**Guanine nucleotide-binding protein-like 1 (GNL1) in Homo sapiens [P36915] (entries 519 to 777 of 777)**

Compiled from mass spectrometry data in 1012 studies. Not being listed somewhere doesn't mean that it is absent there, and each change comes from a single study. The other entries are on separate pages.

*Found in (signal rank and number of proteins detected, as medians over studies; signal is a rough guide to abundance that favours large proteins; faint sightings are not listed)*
  thymus: rank 1900 of 3100 (1 study)
  HFFF-TERT fibroblasts (Homo sapiens with Vaccinia virus): rank 2900 of 6900 (2 studies, 2800 to 3100)
  BE(2)-C cells: rank 2600 of 5400 (2 studies, 1700 to 3500)
  ovarian clear cell carcinoma cells: rank 2800 of 6100 (1 study)
  KM12 cells: rank 2600 of 5500 (2 studies, 2100 to 3200)
  patient-derived tumoroids: rank 2900 of 6600 (1 study)
  KGN cells: rank 2300 of 4100 (3 studies, 1900 to 2900)
  thyroid gland: rank 2300 of 4100 (2 studies, 2100 to 2500)
  HPB-ALL cells: rank 2000 of 3200 (1 study)
  A375R cells: rank 2700 of 5600 (1 study)
  pancreatic tumor: rank 3200 of 8200 (2 studies, 2900 to 3600)
  nasal epithelium ALI culture: rank 2400 of 4300 (1 study)
  iPSC-derived microglia: rank 3000 of 6700 (2 studies, 2800 to 3100)
  spleen: rank 2100 of 3200 (1 study)
  myotubes: rank 2100 of 3500 (2 studies, 1400 to 2900)
  A549 cells: rank 3000 of 6900 (21 studies, middle half 2500 to 3400)
  KARPAS-45 cells: rank 2100 of 3400 (1 study)
  nasal epithelium ALI culture (Homo sapiens with Severe acute respiratory syndrome coronavirus 2): rank 2400 of 4300 (1 study)
  iPSC-derived cardioids: rank 2500 of 4600 (1 study)
  peripheral blood leukocytes: rank 2300 of 4100 (1 study)
  pleura: rank 2700 of 5500 (1 study)
  internal thoracic artery endothelial cells: rank 2000 of 3000 (1 study)
  ABC-1 cells: rank 2100 of 3300 (1 study)
  Huh7 xenograft tumor (Homo sapiens with Mus musculus): rank 2400 of 4400 (1 study)
  HCT-15 cells: rank 2800 of 5900 (2 studies, 2100 to 3500)
  HT-1080 cells: rank 2600 of 5000 (5 studies, 2200 to 3300)
  kidney cortex: rank 2900 of 6200 (1 study)
  SiHa cells (Homo sapiens with Human papillomavirus type 16): rank 2300 of 3900 (1 study)
  pancreatic cancer cells: rank 3100 of 7000 (2 studies, 2000 to 4200)
  SK-N-BE(2)-C cells: rank 2500 of 4700 (1 study)
  esophagus: rank 2900 of 5900 (2 studies, 2500 to 3200)
  LM2 cells: rank 3200 of 7400 (1 study)
  QH cells: rank 2200 of 3500 (1 study)
  K029A cells: rank 3000 of 6600 (1 study)
  SeAx cells: rank 2200 of 3500 (1 study)
  colon: rank 2500 of 4400 (5 studies, 1100 to 2800)
  HFF-1 cells (Homo sapiens with Human betaherpesvirus 5): rank 2700 of 5100 (1 study)
  A549-ACE2 cells: rank 2800 of 5700 (3 studies, 2500 to 3500)
  hepatic progenitor cells: rank 2200 of 3400 (1 study)
  retinal pigment epithelium: rank 3200 of 7100 (1 study)
  honeycomb cyst airway: rank 2300 of 3500 (1 study)
  MOLT-16 cells: rank 2200 of 3400 (1 study)
  THP-1 cells: rank 2900 of 5900 (13 studies, middle half 1900 to 3200)
  HBEC3-KT cells: rank 2600 of 4600 (1 study)
  granulosa cells: rank 2800 of 5200 (2 studies, 2600 to 2900)
  thoracic aorta: rank 3200 of 6800 (1 study)
  PLB-985 cells: rank 3000 of 5900 (1 study)
  HSMM-C3 cells: rank 2500 of 4100 (1 study)
  hematopoietic stem cells: rank 2300 of 3500 (1 study)
  RERF-LC-KJ cells: rank 2200 of 3300 (1 study)
  teratoma: rank 2300 of 3400 (1 study)
  monocyte-derived mature dendritic cells (Homo sapiens with Human alphaherpesvirus 1): rank 2400 of 3900 (1 study)
  olfactory mucosa: rank 2300 of 3300 (1 study)
  valve interstitial cells: rank 3400 of 7600 (1 study)
  KM12L4a cells: rank 2900 of 5600 (1 study)
  HLE-B3 cells: rank 2700 of 4600 (1 study)
  IMR-32 cells: rank 2200 of 3200 (1 study)
  HGEK-16 gingival keratinocytes (Homo sapiens with Aggregatibacter aphrophilus): rank 2300 of 3300 (1 study)
  monocyte-derived macrophages: rank 3000 of 5800 (2 studies, 2400 to 3600)
  ChiPS4 cells: rank 2500 of 3900 (1 study)
  bone marrow mesenchymal progenitor cells: rank 2300 of 3500 (1 study)
  SU.86.86 cells: rank 3500 of 7900 (1 study)
  HSB-2 cells: rank 2300 of 3300 (1 study)
  hepatocyte spheroids: rank 2400 of 3700 (1 study)
  HepAD38 cells: rank 2700 of 4400 (1 study)
  THP-1 macrophages (Homo sapiens with Vaccinia virus): rank 3400 of 7200 (1 study)
  proximal tubular epithelial cells: rank 3200 of 6400 (1 study)
  monocyte-derived mature dendritic cells: rank 2500 of 3800 (1 study)
  VCaP cells: rank 3400 of 7100 (1 study)
  RPTEC/TERT1 cells: rank 2600 of 4000 (1 study)
  JHOC-5 cells: rank 3400 of 6900 (2 studies, 2400 to 4400)
  endometrium: rank 2600 of 4000 (1 study)
  liver: rank 2900 of 5000 (12 studies, middle half 2700 to 3300)
  T2 cells: rank 2800 of 4700 (1 study)
  OCI-AML5 cells: rank 3200 of 5900 (1 study)
  bronchoalveolar lavage fluid: rank 2800 of 4600 (1 study)
  left ventricle: rank 3300 of 6200 (3 studies, 3000 to 4600)
  RH36 cells: rank 2700 of 4300 (1 study)
  skull: rank 3000 of 5100 (1 study)
  cardiac fibroblasts: rank 2700 of 3900 (1 study)
  vertebra bone marrow: rank 3100 of 5400 (1 study)
  BLM cells: rank 3800 of 7700 (1 study)
  temporal artery: rank 2800 of 4200 (1 study)
  left atrium: rank 3100 of 5300 (1 study)
  C-28/I2 cells: rank 2700 of 3800 (1 study)
  THP-1 macrophages: rank 3100 of 5200 (6 studies, 880 to 3300)
  AML blasts: rank 3300 of 5800 (2 studies, 2800 to 3800)
  A549 cells (Homo sapiens with Severe acute respiratory syndrome coronavirus 2): rank 3400 of 6000 (2 studies, 2800 to 4000)
  AMO-1 cells: rank 3200 of 5300 (1 study)
  carotid atherosclerotic plaque: rank 2900 of 4400 (1 study)
  right atrium: rank 3200 of 5300 (1 study)
  blood neutrophils: rank 3000 of 4800 (2 studies, 2600 to 3500)
  intermediate monocytes: rank 2800 of 4100 (1 study)
  luminal progenitor cells: rank 3400 of 5800 (1 study)
  fibroblasts (Homo sapiens with Human betaherpesvirus 5): rank 3700 of 6900 (1 study)
  liver spheroids: rank 3400 of 5900 (1 study)
  hepatocytes: rank 3000 of 4500 (3 studies, 2200 to 3400)
  MUTZ-3 cells: rank 2900 of 4200 (1 study)
  skull bone marrow: rank 3000 of 4300 (1 study)
  THP-1 cells (Homo sapiens with Semliki Forest virus): rank 3200 of 4900 (1 study)
  A549-ACE2 cells (Homo sapiens with Severe acute respiratory syndrome-related coronavirus): rank 3500 of 5700 (1 study)
  mammary xenograft tumor (Homo sapiens with Mus musculus): rank 4200 of 8100 (1 study)
  skeletal muscle: rank 3400 of 5100 (1 study)
  SCaBER cells: rank 3500 of 5400 (1 study)
  vertebra: rank 3600 of 5700 (1 study)
  A549 cells (Homo sapiens with Influenza A virus): rank 4500 of 8800 (2 studies, 3100 to 5800)
  OV231 cells: rank 4100 of 7200 (1 study)
  neutrophils: rank 3400 of 5000 (1 study)
  pelvis bone marrow: rank 3600 of 5500 (1 study)
  head and neck squamous cell carcinoma tumor: rank 4700 of 9200 (1 study)
  craniopharyngioma: rank 3600 of 5300 (1 study)
  astrocytes (Homo sapiens with Severe acute respiratory syndrome coronavirus 2): rank 3700 of 5600 (1 study)
  peripheral blood leukemia cells: rank 3800 of 5700 (2 studies, 3600 to 3900)
  pelvis: rank 3700 of 5400 (1 study)
  soleus muscle: rank 3800 of 5800 (1 study)
  astrocytes (Homo sapiens with Human immunodeficiency virus 1 with Severe acute respiratory syndrome coronavirus 2): rank 3800 of 5600 (1 study)
  SEM cells: rank 4800 of 8100 (1 study)

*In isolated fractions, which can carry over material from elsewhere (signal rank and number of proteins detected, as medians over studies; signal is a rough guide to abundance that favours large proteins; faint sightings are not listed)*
  N/TERT keratinocytes, culture medium: rank 50 of 740 (1 study)
  angular gyrus, sarkosyl-insoluble fraction: rank 220 of 7500 (1 study)
  HEK293F cells, cytoplasm: rank 510 of 5700 (1 study)
  cerebral cortex, insoluble fraction: rank 300 of 1200 (1 study)
  HEK293 cells, polysome fractions 9-10: rank 540 of 2900 (1 study)
  frontal cortex, sarkosyl-insoluble fraction: rank 490 of 2100 (1 study)
  fibroblasts, cytosol: rank 840 of 6100 (1 study)
  white matter, extracellular vesicles: rank 640 of 3500 (1 study)
  Huh7 cells, cytoplasm: rank 870 of 5700 (1 study)
  K562 cells, NP-40-soluble fraction: rank 850 of 5400 (1 study)
  fibroblasts, cytosol (Homo sapiens with Murine respirovirus): rank 890 of 5900 (1 study)
  cerebral cortex, microvessels: rank 980 of 6100 (1 study)
  cerebral cortex, synaptoneurosomes: rank 940 of 5400 (1 study)
  angular gyrus, Sarkosyl-soluble fraction: rank 840 of 4000 (1 study)
  spinal cord, synaptoneurosomes: rank 1000 of 5500 (1 study)
  HEK293 cells, cytosol: rank 870 of 3500 (1 study)
  Jurkat cells, extracellular vesicles: rank 1100 of 4600 (1 study)
  brain white matter, myelin: rank 1100 of 4600 (1 study)
  engineered vascular tissue, ECM-enriched extract (guanidine): rank 1600 of 7800 (1 study)
  rhabdomyosarcoma cells, membranes: rank 1300 of 4500 (1 study)
  engineered vascular tissue, soluble extract: rank 1900 of 8100 (1 study)
  LAPC-4 cells, extracellular vesicles: rank 1600 of 5600 (1 study)
  IMR-90 cells, insoluble fraction: rank 2000 of 7300 (1 study)

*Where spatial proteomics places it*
  cytosol: U2OS cells, HEK293 cells, SGBS preadipocytes, A549 cells

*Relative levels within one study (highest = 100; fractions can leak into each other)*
  MDA-MB-468 cells 100, BT-549 cells 77, HCC1937 cells 76, SUM185PE cells 58, down to HCC2157 cells 40
  cortical neurons 100, induced pluripotent stem cells 21, neural progenitor cells 16
  RKO cells 100, HT-29 cells 66, induced pluripotent stem cells 53
  SET-2 cells 100, NB4 cells 93, MM6 cells 90, HEL92.1.7 cells 87, down to OCI-AML5 cells 28
  COR-L24 cells 100, TT cells 50, KYSE-270 cells 25, SU.86.86 cells 21
  Jurkat cells 100, SK-N-AS cells 84, CAL-33 cells 70, HEK293T cells 36
  stromal vascular fraction 100, white adipose tissue 56, adipocytes 35
  U2OS cells 100, HCT116 cells 85, RPE1 cells 54, HEK293T cells 53
  SNU-387 cells 100, SNU-182 cells 56, PH5CH hepatocytes 55, PLC/PRF/5 cells 54, down to HuH-1 cells 34
  A431 cells 100, NCI-H2030 cells 60, K562 cells 40, MCF7 cells 37, down to BLM cells 15
  SW1990 cells 100, PANC-1 cells 39, AsPC-1 cells 37, Panc 10.05 cells 28, down to HPAC cells 21
  SNU-387 cells 100, PH5CH-LTm cells 77, PH5CM-LTb1 cells 71, SNU-182 cells 57, down to HuH-1 cells 34
  NCI-H23 cells culture medium 100, NCI-H1975 cells culture medium 61, NCI-H1437 cells culture medium 31
  OVSAHO cells 100, CaOV3 cells 87, NIH:OVCAR-3 cells 76, IGROV1 cells 72, down to JHOC-5 cells 30
  fractions of neural stem cells: cytosol 100, whole 87, nucleus 20
  fractions of MDA-MB-231 cells: small extracellular vesicles 100, large extracellular vesicles 49, blebbisomes 46, motile vesicles 39

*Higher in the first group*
  human BT-549 breast cancer cells vs human MCF-10A breast epithelial cells | BT-549 triple-negative breast cancer cells vs non-tumorigenic MCF-10A cells | 2.4-fold (n=9)
  human Calu-3 cells | SARS-CoV-2 infection (24 h) vs mock | 1.6-fold (n=3)
  human cerebral organoids derived from stem cells | day 70 vs day 0 of differentiation | 1.4-fold (n=4)
  human cerebral organoids derived from stem cells | day 120 vs day 0 of differentiation | 1.5-fold (n=4)
  cortical neurons differentiated from human induced pluripotent stem cells vs neural progenitor cells differentiated from human induced pluripotent stem cells | neurons vs neural progenitor cells | 4.8-fold (n=6)
  10-week cortical organoids differentiated from human induced pluripotent stem cells vs human induced pluripotent stem cells (UCLiOO017-A-1 line) | cortical organoids (IDMA medium) vs undifferentiated iPSCs | 2.6-fold (n=3)
  10-week cortical organoids differentiated from human induced pluripotent stem cells vs human induced pluripotent stem cells (UCLiOO017-A-1 line) | cortical organoids (BrainPhys medium) vs undifferentiated iPSCs | 2.6-fold (n=3)
  human neocortex-derived neuroepithelial stem cell cultures | 30 days of differentiation vs undifferentiated stem cells | 1.7-fold (n=3)
  human neocortex-derived neuroepithelial stem cell cultures | 60 days of differentiation vs undifferentiated stem cells | 1.8-fold (n=3)
  human neocortex-derived neuroepithelial stem cell cultures | 90 days of differentiation vs undifferentiated stem cells | 2.6-fold (n=3)
  human neocortex-derived neuroepithelial stem cell cultures | 120 days of differentiation vs undifferentiated stem cells | 2.9-fold (n=2)
  human HEK293 cells | COX6B1 knockout vs wild type | 1.5-fold (n=3)
  human HEK293 cells | ATP5F1B knockout vs wild type | 1.6-fold (n=3)
  immature hepatocytes (day 16 of differentiation) derived from human embryonic stem cells | HNF4A DNA-binding domain deletion vs wild type, at day 16 | 2.1-fold (n=4)
  human hiPSC-derived Ngn2-induced neurons vs human hiPSCs | Ngn2-induced neurons (18 days) vs hiPSCs | 1.6-fold (n=2)
  human iPSC-derived NGN2-induced glial-free excitatory neurons (igNeurons) differentiated from iPSCs | day 40 neurons vs undifferentiated iPSCs | 1.7-fold (n=3)
  human iPSC-derived cells carrying doxycycline-inducible NGN2, cultured feeder-free | day 14 of neuronal induction vs undifferentiated iPSCs | 1.5-fold (n=3)
  small extracellular vesicles from the supernatant of human iPSC-derived astrocytes | JC polyomavirus infection (day 21) vs mock infection | 1.5-fold (n=4)
  human KOLF2.1J iPSCs differentiated into neurons in culture | day 21 of neuronal differentiation vs undifferentiated iPSCs | 1.5-fold (n=5)
  human KOLF2.1J iPSCs differentiated into neurons in culture | day 28 of neuronal differentiation vs undifferentiated iPSCs | 1.9-fold (n=5)
  human K562 chronic myeloid leukemia cells and their imatinib-resistant derivative ImR | imatinib-resistant ImR vs parental K562, both drug-free | 1.3-fold (n=4)
  liver tissue from patients with hepatocellular carcinoma | hepatocellular carcinoma tumor vs adjacent non-tumor tissue | 1.7-fold (n=124)
  formalin-fixed paraffin-embedded liver tissue from patients with hepatocellular carcinoma | lymphocyte-rich hepatocellular carcinoma vs adjacent normal tissue | 2.1-fold (n=13)
  human LUHMES cells differentiated towards neurons in culture | day 15 of differentiation vs day 0, wild type | 1.8-fold (n=3)
  formalin-fixed paraffin-embedded pancreas tissue from people | pancreatoblastoma vs normal | 1.8-fold (n=9)
  human ReNcell neural stem cells differentiated into neurons | day 8 vs day 0 of neuronal induction, 2D culture | 1.8-fold (n=2)
  human ReNcell neural stem cells differentiated into neurons | day 18 vs day 0 of neuronal induction, 2D culture | 1.8-fold (n=2)
  human ReNcell neural stem cells differentiated into neurons | day 8 vs day 0 of neuronal induction, 3D culture | 1.6-fold (n=2)
  human ReNcell neural stem cells differentiated into neurons | day 18 vs day 0 of neuronal induction, 3D culture | 1.6-fold (n=2)
  human U1 promonocytic cells latently infected with HIV-1 | DON plus prostratin vs untreated | 1.4-fold (n=3)

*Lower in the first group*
  primary B cells isolated from human peripheral blood and cultured | EBV infection (14 days) vs uninfected | 1.4-fold (n=3)
  primary B cells isolated from human peripheral blood and cultured | EBV infection (28 days) vs uninfected | 1.7-fold (n=3)
  brain tissue from human donors | c9+FTLD-TDP vs healthy control | 3-fold (n=10)
  extracellular vesicles isolated from the interstitium of human colon tissue | colon tumour vs non-tumour mucosa | 2.4-fold (n=10)
  adipocytes differentiated in culture from stromal vascular fraction cells of human subcutaneous adipose tissue | rosiglitazone vs solvent control | 1.8-fold (n=7)
  frontal cortex tissue homogenates from human donors | Alzheimer's disease (Braak 4-6) vs non-demented controls (Braak 0-3) | 1.5-fold (n=30)
  frontal cortex tissue homogenates from human donors | cerebral amyloid angiopathy vs non-demented controls (Braak 0-3) | 2.2-fold (n=5)
  human HCC827 lung adenocarcinoma cells | gefitinib-resistant HCC827/GR vs parental HCC827 | 1.7-fold (n=3)
  human HEK293T cells | MG132 vs DMSO in complete medium | 1.6-fold (n=4)
  H9 human embryonic stem cells differentiating into induced neurons by NGN2 induction | day 4 vs day 0 of neuronal differentiation | 1.4-fold (n=2)
  H9 human embryonic stem cells differentiating into induced neurons by NGN2 induction | day 6 vs day 0 of neuronal differentiation | 1.5-fold (n=2)
  H9 human embryonic stem cells differentiating into induced neurons by NGN2 induction | day 8 vs day 0 of neuronal differentiation | 1.6-fold (n=2)
  H9 human embryonic stem cells differentiating into induced neurons by NGN2 induction | day 10 vs day 0 of neuronal differentiation | 1.5-fold (n=2)
  H9 human embryonic stem cells differentiating into induced neurons by NGN2 induction | day 12 vs day 0 of neuronal differentiation | 1.6-fold (n=2)
  human iPSC-derived cardiomyocytes | day 60 vs day 5 of maturation, cTnC D65A mutant | 2.6-fold (n=3)
  human KOLF2.1J iPSCs differentiated into neurons in culture | day 3 of neuronal differentiation vs undifferentiated iPSCs | 1.7-fold (n=5)
  human KOLF2.1J iPSCs differentiated into neurons in culture | day 7 of neuronal differentiation vs undifferentiated iPSCs | 1.5-fold (n=5)
  human Ff-I01 iPSCs differentiated into hepatocyte-like cells in 2D culture | day 7 of differentiation vs day 0 iPSCs | 1.4-fold (n=3)
  human Ff-I01 iPSCs differentiated into hepatocyte-like cells in 2D culture | day 11 of differentiation vs day 0 iPSCs | 1.6-fold (n=3)
  human Ff-I01 iPSCs differentiated into hepatocyte-like cells in 2D culture | day 13 of differentiation vs day 0 iPSCs | 2-fold (n=3)
  human Ff-I01 iPSCs differentiated into hepatocyte-like cells in 2D culture | day 17 of differentiation vs day 0 iPSCs | 3.7-fold (n=2)
  human Ff-I01 iPSCs differentiated into hepatocyte-like cells in 2D culture | day 21 of differentiation vs day 0 iPSCs | 2.1-fold (n=3)
  human LNCaP prostate cancer cells vs human RWPE-1 benign prostate epithelial cells | LNCaP prostate cancer cells vs benign RWPE-1 cells, both in MEM | 1.6-fold (n=3)
  human MCF7 breast cancer cells | long-term estrogen-deprived (LTED) cells in their own estrogen-free medium vs parental cells in normal medium | 1.6-fold (n=3)
  human MCF7 breast cancer cells | tamoxifen-resistant (TAMR) cells with 4-hydroxytamoxifen vs parental cells in normal medium | 1.5-fold (n=3)
  patient-derived SU-DIPGXIII diffuse midline glioma cells | FB23-2 (8 µM, 24 h) vs DMSO | 1.8-fold (n=3)
  human SUM159 breast cancer cells | MZ1-resistant vs parental | 1.8-fold (n=4)

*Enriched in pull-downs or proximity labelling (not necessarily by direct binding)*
  UV-crosslinked human HCT116 cells, RNA-crosslinked proteins released by targeted RNase H digestion | RNase H digestion of 28S rRNA vs no RNase H | 2-fold (n=5)
  anti-GFP pull-downs from human HEK293 cells expressing ZCCHC4-GFP vs anti-GFP pull-downs from human HEK293 cells expressing GFP | ZCCHC4-GFP pull-down vs GFP alone | quantified only in ZCCHC4-GFP (n=6)
  GFP-Trap pull-downs from human HEK-293 T-REx Flp-In cells | GFP-METTL9 pull-down vs GFP alone | 3.1-fold (n=3)
  antibody-guided proximity-labeling pull-downs from human HEK293T cells | anti-TOMM20 antibody vs control IgG | 5.7-fold (n=3)
  streptavidin pull-downs of APEX2-labelled proteins from human HEK293T cells expressing APEX2 fusion constructs | wild-type ZFP36L1-APEX2 pull-down vs GFP-APEX2 control | 2.4-fold (n=3)
  StcE E447D mucin pull-downs from human SK-BR-3 breast cancer cell lysate vs human SK-BR-3 breast cancer cell lysate | StcE E447D pull-down vs unenriched lysate | 12-fold (n=3)

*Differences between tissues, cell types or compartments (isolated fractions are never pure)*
  Homo sapiens | primary adipocytes vs stromal vascular fraction | 2.7-fold lower (n=7)
  extracellular vesicles isolated by density gradient from postmortem brain tissue of individuals with Alzheimer's disease | density fraction 4 (endo-lysosomal-enriched EVs) vs fraction 1 (plasma membrane-enriched EVs) | 2.3-fold higher (n=8)
  extracellular vesicles isolated by density gradient from postmortem brain tissue of individuals with Alzheimer's disease | density fraction 8 vs fraction 1 | 3.9-fold higher (n=5)
  Homo sapiens CD4+ T cells | nucleus vs cytosol, resting cells | 3.8-fold lower (n=3)
  Homo sapiens CD4+ T cells | membrane/organelle fraction vs cytosol, resting cells | 2.9-fold lower (n=3)
  cortical brain tissue of healthy adult humans | isolated cerebral vessels vs bulk cortical tissue | 4.4-fold lower (n=4)
  Homo sapiens | cultured fibroblasts vs cultured keratinocytes | 6.3-fold higher (n=5)
  Homo sapiens foreskin fibroblasts | nuclear vs cytoplasmic fraction, mock-infected | 4.3-fold lower (n=3)
  Homo sapiens HEK293F cells | nuclear fraction vs cytoplasmic fraction | 9-fold lower (n=4)
  Homo sapiens | HUVECs vs iPSCs | 2-fold higher (n=3)
  Homo sapiens iPSC-derived cortical neurons | neurites vs somata, wild-type ZNF804A | 2-fold higher (n=5)
  Homo sapiens | KURAMOCHI vs OVSAHO cells | 1.5-fold lower (n=6)
  extracellular vesicles from human MDA-MB-231 breast cancer cells | MoVes vs small EVs | 2.3-fold lower (n=3)
  human neural stem cells | nucleus vs whole cell input | 3.7-fold lower (n=4)
  human neural stem cells | nucleus vs cytosol | 4.7-fold lower (n=4)
  Homo sapiens | islets vs exocrine tissue, non-pregnant | 1.7-fold higher (n=6)
  Homo sapiens | RKO cells vs iPSCs | 1.9-fold higher (n=3)
  Homo sapiens | whole adipose tissue vs stromal vascular fraction | 1.7-fold lower (n=7)

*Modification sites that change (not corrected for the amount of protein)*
  S32 phosphorylation (P36915): human 59M ovarian cancer cells | CT45 siRNA vs control siRNA, untreated | 2.5-fold higher (n=4)
  S32 and/or S34 phosphorylation (P36915): human HEL erythroleukemia cells carrying JAK2 V617F | YBX1 shRNA knockdown vs non-targeting shRNA | 2.7-fold higher (n=4)
  S324 phosphorylation (P36915): mononuclear cells from acute myeloid leukemia patient blood, snap-frozen | overnight delay vs direct processing, both snap-frozen | 2.6-fold lower (n=2)
  S33 phosphorylation (P36915): human 59M ovarian cancer cells | CT45 siRNA vs control siRNA, untreated | 6.7-fold higher (n=4)
  S34 phosphorylation (P36915): human 59M ovarian cancer cells | CT45 siRNA vs control siRNA, untreated | 2.5-fold higher (n=4)
  S36 phosphorylation (P36915): human 59M ovarian cancer cells | CT45 siRNA vs control siRNA, untreated | 1.7-fold higher (n=4)
  S51 phosphorylation (P36915): human RPE1 epithelial cells | DYRK1B-SFB overexpression (doxycycline, 36 h) vs DYRK1B control line | 1.3-fold lower (n=2)
  S51 phosphorylation (P36915): differentiated human SGBS adipocytes at day 12 | 2 µM rosiglitazone vs solvent control | 1.5-fold lower (n=4)
  S51 phosphorylation (P36915): differentiated human SGBS adipocytes at day 12 vs human SGBS preadipocytes | differentiated adipocytes (solvent) vs preadipocytes | 1.7-fold higher (n=4)
  S68 phosphorylation (P36915): human BT-474 cells | 10% serum (10 min) vs untreated | 4.4-fold lower (n=4)
  S68 phosphorylation (P36915): human HCT116 cells | Salmonella infection (30 min) vs uninfected | 2.1-fold higher (n=3)
  S68 phosphorylation (P36915): human HCT116 cells | Salmonella infection for 2 h vs 30 min | 1.6-fold lower (n=3)
  S68 phosphorylation (P36915): human ML-1 cells | 10% serum (10 min) vs untreated | 2.1-fold higher (n=4)
  T48 phosphorylation (P36915): human foreskin fibroblast HFF-1 cells | monkeypox virus infection (24 h) vs mock | 1.5-fold lower (n=5)
  T48 phosphorylation (P36915): human OVCAR5 ovarian cancer cells | cisplatin for 24 h vs untreated, V5-CT45 cells | 21-fold higher (n=4)
  T48 phosphorylation (P36915): differentiated human SGBS adipocytes at day 12 | 2 µM rosiglitazone vs solvent control | 1.5-fold lower (n=4)
  T48 phosphorylation (P36915): differentiated human SGBS adipocytes at day 12 vs human SGBS preadipocytes | differentiated adipocytes (solvent) vs preadipocytes | 2.6-fold higher (n=4)
  T50 phosphorylation (P36915): human foreskin fibroblast HFF-1 cells | monkeypox virus infection (24 h) vs mock | 1.8-fold lower (n=5)
  T50 phosphorylation (P36915): human Jurkat T cells | activation for 15 min vs unstimulated | 7-fold higher (n=3)
  T50 phosphorylation (P36915): human Jurkat T cells | activation for 18 h vs unstimulated | 9.5-fold higher (n=3)
  T50 phosphorylation (P36915): differentiated human SGBS adipocytes at day 12 vs human SGBS preadipocytes | differentiated adipocytes (solvent) vs preadipocytes | 1.8-fold higher (n=4)